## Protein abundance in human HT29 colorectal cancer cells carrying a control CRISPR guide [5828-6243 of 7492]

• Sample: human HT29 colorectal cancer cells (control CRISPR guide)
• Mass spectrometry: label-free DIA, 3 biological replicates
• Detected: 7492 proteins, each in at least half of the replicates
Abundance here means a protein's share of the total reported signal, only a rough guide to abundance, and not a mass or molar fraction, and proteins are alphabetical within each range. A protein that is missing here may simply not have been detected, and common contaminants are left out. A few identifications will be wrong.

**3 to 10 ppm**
• ABCA2 (ATP-binding cassette sub-family A member 2)
• ABCB6 (ATP-binding cassette sub-family B member 6)
• ABHD17B (Alpha/beta hydrolase domain-containing protein 17B)
• ACOT8 (Acyl-coenzyme A thioesterase 8)
• ACOX3 (Peroxisomal acyl-coenzyme A oxidase 3)
• ADGRG1 (Adhesion G-protein coupled receptor G1)
• AFTPH (Aftiphilin)
• AGO3 (Protein argonaute-3)
• AKAP11 (A-kinase anchor protein 11)
• AKTIP (AKT-interacting protein)
• ALG11 (GDP-Man:Man(3)GlcNAc(2)-PP-Dol alpha-1,2-mannosyltransferase)
• ALKBH6 (Probable RNA/DNA demethylase ALKBH6)
• AMMECR1L (AMMECR1-like protein)
• ANGEL2 (Protein angel homolog 2)
• AP4M1 (AP-4 complex subunit mu-1)
• APAF1 (Apoptotic protease-activating factor 1)
• APBB2 (Amyloid beta precursor protein binding family B member 2)
• ARHGAP4 (Rho GTPase-activating protein 4)
• ARHGEF10L (Rho guanine nucleotide exchange factor 10-like protein)
• ARID1B (AT-rich interactive domain-containing protein 1B)
• ARPIN (Arpin)
• ARVCF (Splicing regulator ARVCF)
• ASB3 (Ankyrin repeat and SOCS box protein 3)
• ATF7 (Cyclic AMP-dependent transcription factor ATF-7)
• ATP11B (Phospholipid-transporting ATPase IF)
• ATP11C (Phospholipid-transporting ATPase IG)
• ATP2A3 (Sarcoplasmic/endoplasmic reticulum calcium ATPase 3)
• ATP7A (Copper-transporting ATPase 1)
• ATRAID (All-trans retinoic acid-induced differentiation factor)
• ATRIP (ATR-interacting protein)
• B3GALNT2 (UDP-GalNAc:beta-1,3-N-acetylgalactosaminyltransferase 2)
• B3GALT6 (Beta-1,3-galactosyltransferase 6)
• BABAM1 (BRISC and BRCA1-A complex member 1)
• BCAS3 (BCAS3 microtubule associated cell migration factor)
• BCL9L (B-cell CLL/lymphoma 9-like protein)
• BECN1 (Beclin-1)
• BIRC2 (Baculoviral IAP repeat-containing protein 2)
• BLM (RecQ-like DNA helicase BLM)
• BLOC1S4 (Biogenesis of lysosome-related organelles complex 1 subunit 4)
• BMI1 (Polycomb complex protein BMI-1)
• BRD3 (Bromodomain-containing protein 3)
• BSDC1 (BSD domain-containing protein 1)
• BTBD10 (BTB/POZ domain-containing protein 10)
• C1orf198 (Uncharacterized protein C1orf198)
• C2CD4C (C2 calcium-dependent domain-containing protein 4C)
• C2CD5 (C2 domain-containing protein 5)
• C7orf25 (UPF0415 protein C7orf25)
• CALCOCO1 (Calcium-binding and coiled-coil domain-containing protein 1)
• CAMK1D (Calcium/calmodulin-dependent protein kinase type 1D)
• CAMKK2 (Calcium/calmodulin-dependent protein kinase kinase 2)
• CAP2 (Adenylyl cyclase-associated protein 2)
• CAPN5 (Calpain-5)
• CBX6 (Chromobox protein homolog 6)
• CCDC71L (Coiled-coil domain-containing protein 71L)
• CCDC90B (Coiled-coil domain-containing protein 90B, mitochondrial)
• CCNL2 (Cyclin-L2)
• CCP110 (Centriolar coiled-coil protein of 110 kDa)
• CDC7 (Cell division cycle 7-related protein kinase)
• CDS1 (Phosphatidate cytidylyltransferase 1)
• CEBPZOS (Protein CEBPZOS)
• CETN3 (Centrin-3)
• CHML (Rab proteins geranylgeranyltransferase component A 2)
• CKM (Creatine kinase M-type)
• CLIC3 (Chloride intracellular channel protein 3)
• CNNM2 (Metal transporter CNNM2)
• COL18A1 (Collagen alpha-1(XVIII) chain)
• COMMD7 (COMM domain-containing protein 7)
• COX11 (Cytochrome c oxidase assembly protein COX11, mitochondrial)
• CPNE8 (Copine-8)
• CPSF4 (Cleavage and polyadenylation specificity factor subunit 4)
• CRACD (Capping protein-inhibiting regulator of actin dynamics)
• CRCP (DNA-directed RNA polymerase III subunit RPC9)
• CRLF1 (Cytokine receptor-like factor 1)
• CRYM (Ketimine reductase mu-crystallin)
• CSNK1G1 (Casein kinase I isoform gamma-1)
• CTDNEP1 (CTD nuclear envelope phosphatase 1)
• CUEDC1 (CUE domain-containing protein 1)
• CXCL16 (C-X-C motif chemokine 16)
• CYSTM1 (Cysteine-rich and transmembrane domain-containing protein 1)
• DCUN1D4 (DCN1-like protein 4)
• DENND11 (DENN domain-containing protein 11)
• DERL2 (Derlin-2)
• DGCR2 (Integral membrane protein DGCR2/IDD)
• DHDDS (Dehydrodolichyl diphosphate synthase complex subunit DHDDS)
• DHRS2 (Dehydrogenase/reductase SDR family member 2, mitochondrial)
• DHX35 (Probable ATP-dependent RNA helicase DHX35)
• DIAPH2 (Protein diaphanous homolog 2)
• DIP2A (Disco-interacting protein 2 homolog A)
• DNM1 (Dynamin-1)
• DNMT3A (DNA (cytosine-5)-methyltransferase 3A)
• DNMT3B (DNA (cytosine-5)-methyltransferase 3B)
• DONSON (Protein downstream neighbor of Son)
• DTNB (Dystrobrevin beta)
• DTX3L (E3 ubiquitin-protein ligase DTX3L)
• E2F3 (Transcription factor E2F3)
• EAF1 (ELL-associated factor 1)
• EGFL7 (Epidermal growth factor-like protein 7)
• ELFN2 (Protein phosphatase 1 regulatory subunit 29)
• ENTPD6 (Ectonucleoside triphosphate diphosphohydrolase 6)
• EP300 (Histone acetyltransferase p300)
• EPHB3 (Ephrin type-B receptor 3)
• ESPL1 (Separin)
• ESRRA (Steroid hormone receptor ERR1)
• ETV3 (ETS translocation variant 3)
• EXO1 (Exonuclease 1)
• EXOC6 (Exocyst complex component 6)
• EXPH5 (Exophilin-5)
• FADS1 (Acyl-CoA (8-3)-desaturase)
• FAM111B (Serine protease FAM111B)
• FAM118B (Protein FAM118B)
• FAM241A (Uncharacterized protein FAM241A)
• FAM8A1 (Protein FAM8A1)
• FANCG (Fanconi anemia group G protein)
• FARS2 (Phenylalanine--tRNA ligase, mitochondrial)
• FBH1 (F-box DNA helicase 1)
• FBXO38 (F-box only protein 38)
• FHIT (Bis(5'-adenosyl)-triphosphatase)
• FPGT (Fucose-1-phosphate guanylyltransferase)
• FUNDC1 (FUN14 domain-containing protein 1)
• FUT8 (Alpha-(1,6)-fucosyltransferase)
• FZD6 (Frizzled-6)
• GALNT14 (Polypeptide N-acetylgalactosaminyltransferase 14)
• GATAD1 (GATA zinc finger domain-containing protein 1)
• GCH1 (GTP cyclohydrolase 1)
• GDPGP1 (GDP-D-glucose phosphorylase 1)
• GET1 (Guided entry of tail-anchored proteins factor 1)
• GHDC (GH3 domain-containing protein)
• GID4 (Glucose-induced degradation protein 4 homolog)
• GLRX2 (Glutaredoxin-2, mitochondrial)
• GLT8D1 (Glycosyltransferase 8 domain-containing protein 1)
• GLTP (Glycolipid transfer protein)
• GOLIM4 (Golgi integral membrane protein 4)
• GON4L (GON-4-like protein)
• GRB10 (Growth factor receptor-bound protein 10)
• GTPBP6 (Putative GTP-binding protein 6)
• GULP1 (PTB domain-containing engulfment adapter protein 1)
• GXYLT1 (Glucoside xylosyltransferase 1)
• HAUS7 (HAUS augmin-like complex subunit 7)
• HEXIM2 (Protein HEXIM2)
• HGFAC (Hepatocyte growth factor activator serine protease)
• HMGN2 (Non-histone chromosomal protein HMG-17)
• HPS5 (BLOC-2 complex member HPS5)
• IBTK (Inhibitor of Bruton tyrosine kinase)
• ICE1 (Little elongation complex subunit 1)
• ICE2 (Little elongation complex subunit 2)
• INPP5B (Type II inositol 1,4,5-trisphosphate 5-phosphatase)
• IPPK (Inositol-pentakisphosphate 2-kinase)
• ITFG1 (T-cell immunomodulatory protein)
• JAG1 (Protein jagged-1)
• JMJD1C (Probable JmjC domain-containing histone demethylation protein 2C)
• JMY (Junction-mediating and -regulatory protein)
• JUN (Transcription factor Jun)
• KBTBD2 (Kelch repeat and BTB domain-containing protein 2)
• KCTD12 (BTB/POZ domain-containing protein KCTD12)
• KDM5C (Lysine-specific demethylase 5C)
• KIF18B (Kinesin-like protein KIF18B)
• L1CAM (Neural cell adhesion molecule L1)
• LRATD2 (Protein LRATD2)
• LRCH1 (Leucine-rich repeat and calponin homology domain-containing protein 1)
• LYSMD1 (LysM and putative peptidoglycan-binding domain-containing protein 1)
• LZTS2 (Leucine zipper putative tumor suppressor 2)
• M1AP (Meiosis 1 arrest protein)
• MAN1B1 (Endoplasmic reticulum mannosyl-oligosaccharide 1,2-alpha-mannosidase)
• MAP3K11 (Mitogen-activated protein kinase kinase kinase 11)
• MAPK12 (Mitogen-activated protein kinase 12)
• MAPKAP1 (Target of rapamycin complex 2 subunit MAPKAP1)
• MARK3 (MAP/microtubule affinity-regulating kinase 3)
• MARVELD3 (MARVEL domain-containing protein 3)
• MAU2 (MAU2 chromatid cohesion factor homolog)
• MECP2 (Methyl-CpG-binding protein 2)
• MED13 (Mediator of RNA polymerase II transcription subunit 13)
• MED13L (Mediator of RNA polymerase II transcription subunit 13-like)
• MED30 (Mediator of RNA polymerase II transcription subunit 30)
• MED31 (Mediator of RNA polymerase II transcription subunit 31)
• MEST (Mesoderm-specific transcript homolog protein)
• MGMT (Methylated-DNA--protein-cysteine methyltransferase)
• MIB1 (E3 ubiquitin-protein ligase MIB1)
• MIDEAS (Mitotic deacetylase-associated SANT domain protein)
• MREG (Melanoregulin)
• MRI1 (Methylthioribose-1-phosphate isomerase)
• MROH6 (Maestro heat-like repeat-containing protein family member 6)
• MST1R (Macrophage-stimulating protein receptor)
• MTBP (Mdm2-binding protein)
• MTCL1 (Microtubule cross-linking factor 1)
• MTFMT (Methionyl-tRNA formyltransferase, mitochondrial)
• MTIF3 (Translation initiation factor IF-3, mitochondrial)
• MYO5C (Unconventional myosin-Vc)
• MYORG (Myogenesis-regulating glycosidase)
• MYSM1 (Deubiquitinase MYSM1)
• NANP (N-acylneuraminate-9-phosphatase)
• NAT14 (Probable N-acetyltransferase 14)
• NCOA2 (Nuclear receptor coactivator 2)
• NCOA4 (Nuclear receptor coactivator 4)
• NEK4 (Serine/threonine-protein kinase Nek4)
• NEO1 (Neogenin)
• NHEJ1 (Non-homologous end-joining factor 1)
• NKTR (NK-tumor recognition protein)
• NR1D1 (Nuclear receptor subfamily 1 group D member 1)
• NSMAF (Protein FAN)
• OPTN (Optineurin)
• P3H4 (Endoplasmic reticulum protein SC65)
• PALM (Paralemmin-1)
• PALS1 (Protein PALS1)
• PAM (Peptidyl-glycine alpha-amidating monooxygenase)
• PARP14 (Protein mono-ADP-ribosyltransferase PARP14)
• PASK (PAS domain-containing serine/threonine-protein kinase)
• PCNT (Pericentrin)
• PDSS1 (All trans-polyprenyl-diphosphate synthase PDSS1)
• PEX11B (Peroxisomal membrane protein 11B)
• PFKFB4 (6-phosphofructo-2-kinase/fructose-2,6-bisphosphatase 4)
• PGAP4 (GPI-N-acetylgalactosamine transferase PGAP4)
• PHF8 (Histone lysine demethylase PHF8)
• PIEZO1 (Piezo-type mechanosensitive ion channel component 1)
• PIKFYVE (1-phosphatidylinositol 3-phosphate 5-kinase)
• PLEKHF2 (Pleckstrin homology domain-containing family F member 2)
• PLEKHM2 (Pleckstrin homology domain-containing family M member 2)
• PLEKHO2 (Pleckstrin homology domain-containing family O member 2)
• POC5 (Centrosomal protein POC5)
• POMGNT2 (Protein O-linked-mannose beta-1,4-N-acetylglucosaminyltransferase 2)
• PPP1R21 (Protein phosphatase 1 regulatory subunit 21)
• PPP3CB (Serine/threonine-protein phosphatase 2B catalytic subunit beta isoform)
• PPP3CC (Serine/threonine-protein phosphatase 2B catalytic subunit gamma isoform)
• PPTC7 (Protein phosphatase PTC7 homolog)
• PRELID3B (PRELI domain containing protein 3B)
• PRR11 (Proline-rich protein 11)
• PRUNE1 (Exopolyphosphatase PRUNE1)
• PTEN (Phosphatidylinositol 3,4,5-trisphosphate 3-phosphatase and dual-specificity protein phosphatase PTEN)
• PXDN (Peroxidasin homolog)
• PYGO2 (Pygopus homolog 2)
• Q6ZSR9 (Uncharacterized protein FLJ45252)
• RABEP2 (Rab GTPase-binding effector protein 2)
• RAD17 (Cell cycle checkpoint protein RAD17)
• RALGAPA2 (Ral GTPase-activating protein subunit alpha-2)
• RAP1GAP2 (Rap1 GTPase-activating protein 2)
• RASSF7 (Ras association domain-containing protein 7)
• RBSN (Rabenosyn-5)
• RCCD1 (RCC1 domain-containing protein 1)
• REL (Proto-oncogene c-Rel)
• RFX5 (DNA-binding protein RFX5)
• RNF25 (E3 ubiquitin-protein ligase RNF25)
• RTL8A (Retrotransposon Gag-like protein 8A)
• SAV1 (Protein salvador homolog 1)
• SBF2 (Myotubularin-related protein 13)
• SC5D (Lathosterol oxidase)
• SCRN2 (Secernin-2)
• SEPHS2 (Selenide, water dikinase 2)
• SETMAR (Histone-lysine N-methyltransferase SETMAR)
• SFMBT1 (Scm-like with four MBT domains protein 1)
• SH2D3A (SH2 domain-containing protein 3A)
• SIGIRR (Single Ig IL-1-related receptor)
• SLC27A1 (Long-chain fatty acid transport protein 1)
• SLC30A6 (Zinc transporter 6)
• SLC35A1 (CMP-sialic acid transporter)
• SLC67A1 (Solute carrier family 67 member A1)
• SLC7A6OS (Probable RNA polymerase II nuclear localization protein SLC7A6OS)
• SLC9A6 (Sodium/hydrogen exchanger 6)
• SNAPC1 (snRNA-activating protein complex subunit 1)
• SNX15 (Sorting nexin-15)
• SOCS6 (Suppressor of cytokine signaling 6)
• SP1 (Transcription factor Sp1)
• SPECC1 (Cytospin-B)
• SPPL2A (Signal peptide peptidase-like 2A)
• STIM2 (Stromal interaction molecule 2)
• STK32C (Serine/threonine-protein kinase 32C)
• STK35 (Serine/threonine-protein kinase 35)
• STN1 (CST complex subunit STN1)
• STX17 (Syntaxin-17)
• STXBP5 (Syntaxin-binding protein 5)
• SUMF1 (Formylglycine-generating enzyme)
• SUPT7L (STAGA complex 65 subunit gamma)
• SVIL (Supervillin)
• SYNE3 (Nesprin-3)
• SYNE4 (Nesprin-4)
• TADA2B (Transcriptional adapter 2-beta)
• TAF1 (Transcription initiation factor TFIID subunit 1)
• TAF8 (Transcription initiation factor TFIID subunit 8)
• TBC1D1 (TBC1 domain family member 1)
• TBC1D30 (TBC1 domain family member 30)
• TCF12 (Transcription factor 12)
• TDRD3 (Tudor domain-containing protein 3)
• TDRD7 (Tudor domain-containing protein 7)
• TEC (Tyrosine-protein kinase Tec)
• TENT4A (Terminal nucleotidyltransferase 4A)
• TFAP4 (Transcription factor AP-4)
• TMEM126B (Complex I assembly factor TMEM126B, mitochondrial)
• TMEM65 (Transmembrane protein 65)
• TMF1 (TATA element modulatory factor)
• TMX4 (Thioredoxin-related transmembrane protein 4)
• TOMM5 (Mitochondrial import receptor subunit TOM5 homolog)
• TPM1 (Tropomyosin alpha-1 chain)
• TRIM11 (E3 ubiquitin-protein ligase TRIM11)
• TRIM2 (Tripartite motif-containing protein 2)
• TRMT61B (tRNA (adenine(58)-N(1))-methyltransferase, mitochondrial)
• TRNAU1AP (tRNA selenocysteine 1-associated protein 1)
• TSC2 (Tuberin)
• TTC39C (Tetratricopeptide repeat protein 39C)
• TXNL4B (Thioredoxin-like protein 4B)
• UBE2J2 (Ubiquitin-conjugating enzyme E2 J2)
• ULBP2 (UL16-binding protein 2)
• USP54 (Ubiquitin carboxyl-terminal hydrolase 54)
• UVSSA (UV-stimulated scaffold protein A)
• VCAN (Versican core protein)
• VPS13A (Intermembrane lipid transfer protein VPS13A)
• VPS39 (Vam6/Vps39-like protein)
• VPS50 (Syndetin)
• VRK3 (Serine/threonine-protein kinase VRK3)
• WARS2 (Tryptophan--tRNA ligase, mitochondrial)
• WDSUB1 (WD repeat, SAM and U-box domain-containing protein 1)
• XYLB (Xylulose kinase)
• YEATS2 (YEATS domain-containing protein 2)
• YIF1A (Protein YIF1A)
• YOD1 (Ubiquitin thioesterase OTU1)
• ZBTB20 (Zinc finger and BTB domain-containing protein 20)
• ZC3H8 (Zinc finger CCCH domain-containing protein 8)
• ZDHHC17 (Palmitoyltransferase ZDHHC17)
• ZDHHC6 (Palmitoyltransferase ZDHHC6)
• ZFTRAF1 (Zinc finger TRAF-type-containing protein 1)
• ZKSCAN8 (Zinc finger protein with KRAB and SCAN domains 8)
• ZMYM1 (Zinc finger MYM-type protein 1)
• ZNF146 (Zinc finger protein OZF)
• ZNF460 (Zinc finger protein 460)
• ZNF689 (Zinc finger protein 689)
• ZSWIM8 (Zinc finger SWIM domain-containing protein 8)
• ZZEF1 (Zinc finger ZZ-type and EF-hand domain-containing protein 1)

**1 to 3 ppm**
• ANKRD10 (Ankyrin repeat domain-containing protein 10)
• ARFGEF1 (Brefeldin A-inhibited guanine nucleotide-exchange protein 1)
• ARL2BP (ADP-ribosylation factor-like protein 2-binding protein)
• AZI2 (5-azacytidine-induced protein 2)
• B3GNT3 (N-acetyllactosaminide beta-1,3-N-acetylglucosaminyltransferase 3)
• BCAP29 (B-cell receptor-associated protein 29)
• BRMS1 (Breast cancer metastasis-suppressor 1)
• C18orf21 (UPF0711 protein C18orf21)
• C1GALT1C1 (C1GALT1-specific chaperone 1)
• CCDC85B (Coiled-coil domain-containing protein 85B)
• CENPP (Centromere protein P)
• CIZ1 (Cip1-interacting zinc finger protein)
• CRACR2A (EF-hand calcium-binding domain-containing protein 4B)
• CSNK1E (Casein kinase I isoform epsilon)
• CTBS (Di-N-acetylchitobiase)
• DCAF15 (DDB1- and CUL4-associated factor 15)
• DECR2 (Peroxisomal 2,4-dienoyl-CoA reductase [(3E)-enoyl-CoA-producing])
• DHRS1 (Dehydrogenase/reductase SDR family member 1)
• DMXL1 (DmX-like protein 1)
• DNA2 (DNA replication ATP-dependent helicase/nuclease DNA2)
• DTNBP1 (Dysbindin)
• DTWD1 (tRNA-uridine aminocarboxypropyltransferase 1)
• EMC3 (ER membrane protein complex subunit 3)
• EPHA1 (Ephrin type-A receptor 1)
• ERICH5 (Glutamate-rich protein 5)
• FADS3 (Fatty acid desaturase 3)
• GALNT10 (Polypeptide N-acetylgalactosaminyltransferase 10)
• GRK6 (G protein-coupled receptor kinase 6)
• HDAC3 (Histone deacetylase 3)
• HDAC8 (Histone deacetylase 8)
• HUS1 (Checkpoint protein HUS1)
• IDUA (Alpha-L-iduronidase)
• IFT70B/IFT70A (Intraflagellar transport protein 70B)
• ING1 (Inhibitor of growth protein 1)
• INIP (SOSS complex subunit C)
• INPP5K (Inositol polyphosphate 5-phosphatase K)
• KLHDC2 (Kelch domain-containing protein 2)
• KLHL21 (Kelch-like protein 21)
• LRCH4 (Leucine-rich repeat and calponin homology domain-containing protein 4)
• MMADHC (Cobalamin trafficking protein CblD)
• MPP1 (55 kDa erythrocyte membrane protein)
• MTF1 (Metal regulatory transcription factor 1)
• NAB1 (NGFI-A-binding protein 1)
• NADK (NAD kinase)
• NAGPA (N-acetylglucosamine-1-phosphodiester alpha-N-acetylglucosaminidase)
• NDUFAF6 (NADH dehydrogenase (ubiquinone) complex I, assembly factor 6)
• NGLY1 (Peptide-N(4)-(N-acetyl-beta-glucosaminyl)asparagine amidase)
• NOS1AP (Carboxyl-terminal PDZ ligand of neuronal nitric oxide synthase protein)
• ONECUT3 (One cut domain family member 3)
• OPLAH (5-oxoprolinase)
• PAK6 (Serine/threonine-protein kinase PAK 6)
• PATJ (InaD-like protein)
• PI4K2B (Phosphatidylinositol 4-kinase type 2-beta)
• PITPNM1 (Membrane-associated phosphatidylinositol transfer protein 1)
• PPT2 (Lysosomal thioesterase PPT2)
• PSEN1 (Presenilin-1)
• PSMB9 (Proteasome subunit beta type-9)
• PTPRK (Receptor-type tyrosine-protein phosphatase kappa)
• RAB17 (Ras-related protein Rab-17)
• RABGAP1L (Rab GTPase-activating protein 1-like)
• RASSF1 (Ras association domain-containing protein 1)
• RBM15B (Putative RNA-binding protein 15B)
• RIC8B (Chaperone Ric-8B)
• RLF (Zinc finger protein Rlf)
• RNF141 (RING finger protein 141)
• RNF26 (E3 ubiquitin-protein ligase RNF26)
• RSRC1 (Serine/Arginine-related protein 53)
• RTN2 (Reticulon-2)
• SENP6 (Sentrin-specific protease 6)
• SETD2 (Histone-lysine N-methyltransferase SETD2)
• SLC25A28 (Mitoferrin-2)
• SLC30A5 (Proton-coupled zinc antiporter SLC30A5)
• SMG5 (Nonsense-mediated mRNA decay factor SMG5)
• SMURF1 (E3 ubiquitin-protein ligase SMURF1)
• SP2 (Transcription factor Sp2)
• TECPR2 (Tectonin beta-propeller repeat-containing protein 2)
• TEDC2 (Tubulin epsilon and delta complex protein 2)
• TGFB1 (Transforming growth factor beta-1 proprotein)
• TNFAIP8 (Tumor necrosis factor alpha-induced protein 8)
• TRAPPC8 (Trafficking protein particle complex subunit 8)
• TRIM3 (Tripartite motif-containing protein 3)
• TRIM5 (Tripartite motif-containing protein 5)
• TTC7B (Tetratricopeptide repeat protein 7B)
• TUBGCP5 (Gamma-tubulin complex component 5)
• UBXN8 (UBX domain-containing protein 8)
• UCK1 (Uridine-cytidine kinase 1)
• USP6NL (USP6 N-terminal-like protein)
• YPEL5 (Protein yippee-like 5)
• ZNF22 (Zinc finger protein 22)
• ZNF451 (E3 SUMO-protein ligase ZNF451)
• ZNF485 (Zinc finger protein 485)
• ZNF639 (Zinc finger protein 639)